Title: JYalpha (Sodium/potassium-transporting ATPase subunit alpha) in Drosophila melanogaster [A8QI34]

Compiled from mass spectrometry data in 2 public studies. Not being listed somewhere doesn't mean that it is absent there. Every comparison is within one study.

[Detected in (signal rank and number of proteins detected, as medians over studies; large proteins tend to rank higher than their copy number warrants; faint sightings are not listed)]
testis: rank 1400 of 5700 (1 study)

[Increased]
P. entomophila infection (6 h) vs uninfected [dissected guts of adult male Drosophila melanogaster]: 1.7× (n=5)
P. entomophila infection (16 h) vs uninfected [dissected guts of adult female Drosophila melanogaster]: 2.8× (n=5)